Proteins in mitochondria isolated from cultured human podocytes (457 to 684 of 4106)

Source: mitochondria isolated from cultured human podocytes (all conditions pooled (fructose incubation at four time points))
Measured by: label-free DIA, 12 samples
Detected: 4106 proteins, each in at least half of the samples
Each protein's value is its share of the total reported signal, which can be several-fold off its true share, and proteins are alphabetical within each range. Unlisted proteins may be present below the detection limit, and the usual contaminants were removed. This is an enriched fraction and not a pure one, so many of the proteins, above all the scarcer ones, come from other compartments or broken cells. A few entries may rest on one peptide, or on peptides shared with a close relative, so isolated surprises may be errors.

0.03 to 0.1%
ATP-binding cassette sub-family B member 10, mitochondrial (ABCB10): annotated in: mitochondrion; ATP-binding cassette sub-family B member 6 (ABCB6): annotated in: cell membrane and mitochondrion; sn-1-specific diacylglycerol lipase ABHD11 (ABHD11): annotated in: mitochondrion; Lysophosphatidylserine lipase ABHD12 (ABHD12): annotated in: endoplasmic reticulum; Acyl-coenzyme A thioesterase 2, mitochondrial (ACOT2/ACOT1): annotated in: mitochondrion; Long-chain-fatty-acid--CoA ligase 4 (ACSL4): annotated in: mitochondrion and peroxisome; Fructose-bisphosphate aldolase A (ALDOA): annotated in: cytoplasm and myofibril; THO complex subunit 4 (ALYREF): annotated in: nucleus and cytoplasm; MICOS complex subunit MIC26 (APOO): annotated in: mitochondrion and secreted; PRA1 family protein 3 (ARL6IP5): annotated in: endoplasmic reticulum and cell membrane; Actin-related protein 2/3 complex subunit 4 (ARPC4): annotated in: cytoplasm and cytoskeleton; ATPase inhibitor, mitochondrial (ATP5IF1): annotated in: mitochondrion; ATP synthase F(0) complex subunit k, mitochondrial (ATP5MK): annotated in: mitochondrion; ATP synthase peripheral stalk subunit F6, mitochondrial (ATP5PF): annotated in: mitochondrion; D-beta-hydroxybutyrate dehydrogenase, mitochondrial (BDH1): annotated in: mitochondrion; Glycoprotein-N-acetylgalactosamine 3-beta-galactosyltransferase 1 (C1GALT1): annotated in: membrane; Caldesmon (CALD1): annotated in: cytoplasm and cytoskeleton; F-actin-capping protein subunit alpha-2 (CAPZA2/CAPZA1); F-actin-capping protein subunit beta (CAPZB): annotated in: cytoplasm and cytoskeleton; Peripheral plasma membrane protein CASK (CASK): annotated in: nucleus and cytoplasm; Catalase (CAT): annotated in: peroxisome; Mitochondrial potassium channel (CCDC51): annotated in: mitochondrion; Coiled-coil domain-containing protein 90B, mitochondrial (CCDC90B): annotated in: mitochondrion; T-complex protein 1 subunit beta (CCT2): annotated in: cytoplasm; T-complex protein 1 subunit gamma (CCT3): annotated in: cytoplasm; T-complex protein 1 subunit delta (CCT4): annotated in: cytoplasm and melanosome; T-complex protein 1 subunit epsilon (CCT5): annotated in: cytoplasm and cytoskeleton; T-complex protein 1 subunit eta (CCT7): annotated in: cytoplasm; T-complex protein 1 subunit theta (CCT8): annotated in: cytoplasm and cytoskeleton.
Cell division control protein 42 homolog (CDC42): annotated in: cell membrane and cytoplasm; CUB domain-containing protein 1 (CDCP1): annotated in: cell membrane and secreted; Cadherin-2 (CDH2): annotated in: cell membrane and sarcolemma; Cofilin-1 (CFL1/CFL2): annotated in: nucleus and cytoplasm; CDGSH iron-sulfur domain-containing protein 2 (CISD2): annotated in: endoplasmic reticulum and mitochondrion; ATP-dependent Clp protease proteolytic subunit, mitochondrial (CLPP): annotated in: mitochondrion; ATP-dependent clpX-like chaperone, mitochondrial (CLPX): annotated in: mitochondrion; COX assembly mitochondrial protein homolog (CMC1): annotated in: mitochondrion; COX assembly mitochondrial protein 2 homolog (CMC2): annotated in: mitochondrion; Collagen alpha-2(IV) chain (COL4A2): annotated in: secreted and extracellular space; Cytochrome c oxidase assembly protein COX19 (COX19): annotated in: cytoplasm and cytosol; Carnitine O-acetyltransferase (CRAT): annotated in: endoplasmic reticulum and peroxisome; Quinone oxidoreductase (CRYZ): annotated in: cytoplasm; Cathepsin D (CTSD): annotated in: lysosome and melanosome; Small ribosomal subunit protein mS29 (DAP3): annotated in: mitochondrion; DCN1-like protein 5 (DCUN1D5): annotated in: nucleus and cytoplasm; Probable ATP-dependent RNA helicase DDX17 (DDX17): annotated in: nucleus and nucleolus; Probable ATP-dependent RNA helicase DDX5 (DDX5): annotated in: nucleus and nucleolus; Mitochondrial import inner membrane translocase subunit TIM14 (DNAJC19): annotated in: mitochondrion; Dolichol-phosphate mannosyltransferase subunit 1 (DPM1): annotated in: endoplasmic reticulum; EH domain-containing protein 2 (EHD2): annotated in: cell membrane and membrane; Eukaryotic translation initiation factor 5A-1 (EIF5A/EIF5A2/EIF5AL1): annotated in: cytoplasm and nucleus; Endonuclease G, mitochondrial (ENDOG): annotated in: mitochondrion; Ephrin type-A receptor 2 (EPHA2): annotated in: cell membrane and cell projection; GTPase Era, mitochondrial (ERAL1): annotated in: mitochondrion; Erlin-2 (ERLIN2): annotated in: endoplasmic reticulum; Adrenodoxin, mitochondrial (FDX1): annotated in: mitochondrion; Peptidyl-prolyl cis-trans isomerase FKBP2 (FKBP2): annotated in: endoplasmic reticulum; Peptidyl-prolyl cis-trans isomerase FKBP8 (FKBP8): annotated in: mitochondrion.
Filamin-B (FLNB): annotated in: cytoplasm and cell cortex; Glutaryl-CoA dehydrogenase, mitochondrial (GCDH): annotated in: mitochondrion; Glycine cleavage system H protein, mitochondrial (GCSH): annotated in: mitochondrion; Guanine nucleotide-binding protein G(q) subunit alpha (GNAQ): annotated in: cell membrane and Golgi; Guanine nucleotide-binding protein G(I)/G(S)/G(T) subunit beta-3 (GNB3/GNB1/GNB2); Glutathione S-transferase kappa 1 (GSTK1): annotated in: peroxisome; Very-long-chain (3R)-3-hydroxyacyl-CoA dehydratase 3 (HACD3): annotated in: endoplasmic reticulum; Haloacid dehalogenase-like hydrolase domain-containing 5 (HDHD5); 3-hydroxyisobutyrate dehydrogenase, mitochondrial (HIBADH): annotated in: mitochondrion; Heme oxygenase 2 (HMOX2): annotated in: microsome membrane and endoplasmic reticulum; Heterogeneous nuclear ribonucleoprotein A/B (HNRNPAB): annotated in: nucleus and cytoplasm; Heterogeneous nuclear ribonucleoprotein K (HNRNPK): annotated in: cytoplasm and nucleus; Heterogeneous nuclear ribonucleoprotein M (HNRNPM): annotated in: nucleus and nucleolus; Very-long-chain 3-oxoacyl-CoA reductase (HSD17B12): annotated in: endoplasmic reticulum; Peroxisomal multifunctional enzyme type 2 (HSD17B4): annotated in: peroxisome; Serine protease HTRA2, mitochondrial (HTRA2): annotated in: mitochondrion and endoplasmic reticulum; Hypoxia up-regulated protein 1 (HYOU1): annotated in: endoplasmic reticulum; Isocitrate dehydrogenase [NAD] subunit beta, mitochondrial (IDH3B): annotated in: mitochondrion; Integrin beta-4 (ITGB4): annotated in: cell membrane and cell junction; Junction plakoglobin (JUP): annotated in: cell junction and adherens junction; Alpha-ketoglutarate dehydrogenase component 4 (KGD4): annotated in: mitochondrion; GTPase KRas (KRAS): annotated in: cell membrane and endomembrane system; Delta(14)-sterol reductase LBR (LBR): annotated in: nucleus and endoplasmic reticulum; L-lactate dehydrogenase A chain (LDHA): annotated in: cytoplasm; Vesicular integral-membrane protein VIP36 (LMAN2): annotated in: endoplasmic reticulum and Golgi; Lamin-B2 (LMNB2): annotated in: nucleus; Malonyl-CoA-acyl carrier protein transacylase, mitochondrial (MCAT): annotated in: mitochondrion; Methylcrotonoyl-CoA carboxylase beta chain, mitochondrial (MCCC2): annotated in: mitochondrion; Mitochondrial genome maintenance exonuclease 1 (MGME1): annotated in: mitochondrion.
MICOS complex subunit MIC13 (MICOS13): annotated in: mitochondrion; Calcium uptake protein 1, mitochondrial (MICU1): annotated in: mitochondrion; Mitochondrial ribosome and complex I assembly factor AltMIEF1 (MIEF1): annotated in: mitochondrion; Protein MIX23 (MIX23); Myosin phosphatase Rho-interacting protein (MPRIP): annotated in: cytoplasm and cytoskeleton; Large ribosomal subunit protein uL1m (MRPL1): annotated in: mitochondrion; Large ribosomal subunit protein uL16m (MRPL16): annotated in: mitochondrion; Large ribosomal subunit protein bL28m (MRPL28): annotated in: mitochondrion; Large ribosomal subunit protein bL34m (MRPL34): annotated in: mitochondrion; Large ribosomal subunit protein mL39 (MRPL39): annotated in: mitochondrion; Large ribosomal subunit protein mL40 (MRPL40): annotated in: mitochondrion; Large ribosomal subunit protein mL43 (MRPL43): annotated in: mitochondrion; Large ribosomal subunit protein mL48 (MRPL48): annotated in: mitochondrion; Large ribosomal subunit protein bL9m (MRPL9): annotated in: mitochondrion; Small ribosomal subunit protein uS10m (MRPS10): annotated in: mitochondrion; Small ribosomal subunit protein uS11m (MRPS11): annotated in: mitochondrion; Small ribosomal subunit protein uS14m (MRPS14): annotated in: mitochondrion; Small ribosomal subunit protein uS15m (MRPS15): annotated in: mitochondrion; Small ribosomal subunit protein uS3m (MRPS24): annotated in: mitochondrion; Small ribosomal subunit protein mS25 (MRPS25): annotated in: mitochondrion; Small ribosomal subunit protein mS26 (MRPS26): annotated in: mitochondrion; Small ribosomal subunit protein mS27 (MRPS27): annotated in: cytoplasm and mitochondrion; Small ribosomal subunit protein uS5m (MRPS5): annotated in: mitochondrion; Small ribosomal subunit protein uS7m (MRPS7): annotated in: mitochondrion; Small ribosomal subunit protein uS9m (MRPS9): annotated in: mitochondrion; Ribosome-recycling factor, mitochondrial (MRRF): annotated in: mitochondrion; Metaxin-2 (MTX2): annotated in: mitochondrion; Myeloid-associated differentiation marker (MYADM): annotated in: membrane; Nicastrin (NCSTN): annotated in: membrane and cytoplasmic vesicle membrane.
NADH dehydrogenase [ubiquinone] 1 alpha subcomplex subunit 12 (NDUFA12): annotated in: mitochondrion; NADH dehydrogenase [ubiquinone] 1 alpha subcomplex assembly factor 2 (NDUFAF2): annotated in: mitochondrion; NADH dehydrogenase [ubiquinone] 1 alpha subcomplex assembly factor 3 (NDUFAF3): annotated in: nucleus and mitochondrion; NADH dehydrogenase [ubiquinone] 1 alpha subcomplex assembly factor 4 (NDUFAF4): annotated in: mitochondrion and membrane; NADH dehydrogenase [ubiquinone] 1 beta subcomplex subunit 7 (NDUFB7): annotated in: mitochondrion; NADH dehydrogenase [ubiquinone] iron-sulfur protein 2, mitochondrial (NDUFS2): annotated in: mitochondrion; NADH dehydrogenase [ubiquinone] iron-sulfur protein 4, mitochondrial (NDUFS4): annotated in: mitochondrion; NADH dehydrogenase [ubiquinone] iron-sulfur protein 5 (NDUFS5): annotated in: mitochondrion; NADH dehydrogenase [ubiquinone] iron-sulfur protein 6, mitochondrial (NDUFS6): annotated in: mitochondrion; NADH dehydrogenase [ubiquinone] iron-sulfur protein 7, mitochondrial (NDUFS7): annotated in: mitochondrion; NADH dehydrogenase [ubiquinone] iron-sulfur protein 8, mitochondrial (NDUFS8): annotated in: mitochondrion; NADH dehydrogenase [ubiquinone] flavoprotein 1, mitochondrial (NDUFV1): annotated in: mitochondrion; Cysteine desulfurase (NFS1): annotated in: mitochondrion and cytoplasm; Neuroplastin (NPTN): annotated in: cell membrane and postsynaptic density; GTPase NRas (NRAS/HRAS): annotated in: cell membrane and Golgi; 5'-nucleotidase domain-containing protein 2 (NT5DC2): annotated in: cytoplasm; OCIA domain-containing protein 2 (OCIAD2): annotated in: endosome and mitochondrion; PALM2-AKAP2 fusion protein (PALM2AKAP2): annotated in: apical cell membrane; Parkinson disease protein 7 (PARK7): annotated in: cell membrane and cytoplasm; Pyruvate dehydrogenase protein X component, mitochondrial (PDHX): annotated in: mitochondrion; Protein disulfide-isomerase A4 (PDIA4): annotated in: endoplasmic reticulum and melanosome; Procollagen-lysine,2-oxoglutarate 5-dioxygenase 2 (PLOD2): annotated in: rough endoplasmic reticulum membrane; Phospholipid scramblase 3 (PLSCR3): annotated in: mitochondrion and nucleus; Inorganic pyrophosphatase 2, mitochondrial (PPA2): annotated in: mitochondrion; PRA1 family protein 2 (PRAF2): annotated in: endosome membrane; Prosaposin (PSAP): annotated in: lysosome and secreted; PC4 and SFRS1-interacting protein (PSIP1): annotated in: nucleus; Prostaglandin E synthase 2 (PTGES2): annotated in: Golgi and cytoplasm; Ras-related protein Rab-14 (RAB14): annotated in: recycling endosome and early endosome membrane.
Ras-related protein Rab-18 (RAB18): annotated in: endoplasmic reticulum and Golgi; Ras-related protein Rab-33B (RAB33B): annotated in: Golgi and preautophagosomal structure membrane; Ras-related protein Rab-8B (RAB8B): annotated in: cell membrane and cytoplasmic vesicle; RNA-binding protein Raly (RALY): annotated in: nucleus; GTP-binding nuclear protein Ran (RAN): annotated in: nucleus and cytoplasm; Retinol dehydrogenase 13 (RDH13): annotated in: mitochondrion; Retinol dehydrogenase 14 (RDH14); Mitochondrial Rho GTPase 1 (RHOT1): annotated in: mitochondrion; Regulator of microtubule dynamics protein 1 (RMDN1): annotated in: cytoplasm and cytoskeleton; Large ribosomal subunit protein uL5 (RPL11): annotated in: nucleus and nucleolus; Large ribosomal subunit protein eL14 (RPL14): annotated in: cytoplasm; Large ribosomal subunit protein eL24 (RPL24): annotated in: cytoplasm; Large ribosomal subunit protein eL27 (RPL27): annotated in: cytoplasm and cytosol; Large ribosomal subunit protein eL29 (RPL29): annotated in: cytoplasm; Large ribosomal subunit protein uL3 (RPL3): annotated in: nucleus and nucleolus; Large ribosomal subunit protein eL31 (RPL31): annotated in: cytoplasm; Large ribosomal subunit protein P2 (RPLP2); Small ribosomal subunit protein eS10 (RPS10/RPS10P5): annotated in: cytoplasm and nucleus; Small ribosomal subunit protein uS15 (RPS13): annotated in: cytoplasm and nucleus; Small ribosomal subunit protein uS8 (RPS15A): annotated in: cytoplasm and nucleus; Small ribosomal subunit protein uS10 (RPS20): annotated in: cytoplasm; Small ribosomal subunit protein eS26 (RPS26/RPS26P11): annotated in: cytoplasm and cytosol; Small ribosomal subunit protein eS4, X isoform (RPS4X/RPS4Y1/RPS4Y2): annotated in: cytoplasm and nucleus; Small ribosomal subunit protein eS6 (RPS6): annotated in: cytoplasm and nucleus; Small ribosomal subunit protein eS7 (RPS7): annotated in: cytoplasm and cytoskeleton; Small ribosomal subunit protein eS8 (RPS8): annotated in: cytoplasm and membrane; Reticulon-3 (RTN3): annotated in: endoplasmic reticulum and Golgi; Lysosome membrane protein 2 (SCARB2): annotated in: lysosome; Protein SCO2 homolog, mitochondrial (SCO2): annotated in: mitochondrion.
Syndecan-4 (SDC4): annotated in: membrane and secreted; Succinate dehydrogenase assembly factor 2, mitochondrial (SDHAF2): annotated in: mitochondrion; Sideroflexin-2 (SFXN2): annotated in: mitochondrion; Sideroflexin-3 (SFXN3): annotated in: mitochondrion; Electrogenic aspartate/glutamate antiporter SLC25A12, mitochondrial (SLC25A12): annotated in: mitochondrion; Mitochondrial glutamate carrier 1 (SLC25A22): annotated in: mitochondrion; Adenosine 3'-phospho 5'-phosphosulfate transporter 1 (SLC35B2): annotated in: Golgi; Large neutral amino acids transporter small subunit 1 (SLC7A5): annotated in: apical cell membrane and cell membrane; Synaptosomal-associated protein 23 (SNAP23): annotated in: cell membrane and synapse; Cytospin-B (SPECC1): annotated in: nucleus and membrane; Dolichyl-diphosphooligosaccharide--protein glycosyltransferase subunit STT3B (STT3B): annotated in: endoplasmic reticulum; Succinate--CoA ligase [GDP-forming] subunit beta, mitochondrial (SUCLG2): annotated in: mitochondrion; Heterogeneous nuclear ribonucleoprotein Q (SYNCRIP): annotated in: cytoplasm and microsome; Synaptogyrin-2 (SYNGR2): annotated in: cytoplasmic vesicle membrane and cytoplasmic vesicle; Synaptophysin-like protein 1 (SYPL1): annotated in: cytoplasmic vesicle membrane and melanosome; Translational activator of cytochrome c oxidase 1 (TACO1): annotated in: mitochondrion; Mitochondrial import inner membrane translocase subunit Tim21 (TIMM21): annotated in: mitochondrion; Mitochondrial import inner membrane translocase subunit Tim8 A (TIMM8A): annotated in: mitochondrion; Mitochondrial import inner membrane translocase subunit Tim8 B (TIMM8B): annotated in: mitochondrion; Transmembrane 9 superfamily member 4 (TM9SF4): annotated in: membrane and Golgi; Calcium load-activated calcium channel (TMCO1): annotated in: endoplasmic reticulum and Golgi; Transmembrane emp24 domain-containing protein 10 (TMED10): annotated in: endoplasmic reticulum and Golgi; Transmembrane emp24 domain-containing protein 2 (TMED2): annotated in: cytoplasmic vesicle membrane and cytoplasmic vesicle; Transmembrane protein 11, mitochondrial (TMEM11): annotated in: mitochondrion; Transmembrane protein 126A (TMEM126A): annotated in: mitochondrion; Transmembrane protein 205 (TMEM205): annotated in: membrane; Lamina-associated polypeptide 2, isoforms beta/gamma (TMPO): annotated in: nucleus and cytoplasm; Protein disulfide-isomerase TMX3 (TMX3): annotated in: endoplasmic reticulum; DNA topoisomerase 1 (TOP1): annotated in: nucleus and nucleolus.
Tumor protein D54 (TPD52L2); tRNA methyltransferase 10 homolog C (TRMT10C): annotated in: mitochondrion; Thioredoxin domain-containing protein 12 (TXNDC12): annotated in: endoplasmic reticulum; Polyubiquitin-B (UBB/UBC/RPS27A/…): annotated in: cytoplasm and nucleus; Ubiquinol-cytochrome c reductase complex assembly factor 2 (UQCC2): annotated in: mitochondrion; Xaa-Pro aminopeptidase 3 (XPNPEP3): annotated in: mitochondrion and cytoplasm; X-ray repair cross-complementing protein 5 (XRCC5): annotated in: nucleus and nucleolus; X-ray repair cross-complementing protein 6 (XRCC6): annotated in: nucleus and chromosome; Tyrosine--tRNA ligase, mitochondrial (YARS2): annotated in: mitochondrion.

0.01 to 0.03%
Disintegrin and metalloproteinase domain-containing protein 9 (ADAM9): annotated in: cell membrane and secreted; Carboxypeptidase D (CPD): annotated in: cell membrane; Disks large homolog 1 (DLG1): annotated in: cell membrane and basolateral cell membrane; Cytosol aminopeptidase (LAP3): annotated in: cytoplasm; Large ribosomal subunit protein bL27m (MRPL27): annotated in: mitochondrion; Small ribosomal subunit protein uS2m (MRPS2): annotated in: mitochondrion; Metaxin-1 (MTX1): annotated in: membrane and mitochondrion; BOS complex subunit NCLN (NCLN): annotated in: endoplasmic reticulum; NADH dehydrogenase [ubiquinone] 1 alpha subcomplex subunit 7 (NDUFA7): annotated in: mitochondrion; Peptidyl-prolyl cis-trans isomerase A (PPIA): annotated in: cytoplasm and secreted; Polypyrimidine tract-binding protein 1 (PTBP1): annotated in: nucleus; Regulator of microtubule dynamics protein 3 (RMDN3): annotated in: mitochondrion and cytoplasm; Large ribosomal subunit protein uL22 (RPL17): annotated in: cytoplasm; Serine--tRNA ligase, mitochondrial (SARS2): annotated in: mitochondrion.
Translocon-associated protein subunit gamma (SSR3): annotated in: endoplasmic reticulum; Protein YIPF4 (YIPF4): annotated in: Golgi.